# Schizosaccharomyces pombe tho2 THO complex subunit 2

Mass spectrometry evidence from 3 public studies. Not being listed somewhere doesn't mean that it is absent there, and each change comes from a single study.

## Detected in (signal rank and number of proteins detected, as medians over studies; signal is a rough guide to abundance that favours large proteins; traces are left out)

cultured cells: no. 1700 of 3000 (2 studies, 1500 to 2000)

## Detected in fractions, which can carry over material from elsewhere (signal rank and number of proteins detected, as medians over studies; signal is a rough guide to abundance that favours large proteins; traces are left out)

cultured cells, culture medium: no. 230 of 2800 (1 study)

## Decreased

phosphate starvation for 12 h vs phosphate-replete medium — culture medium of Schizosaccharomyces pombe cells grown in defined synthetic medium for 12 h — 2x (n=3)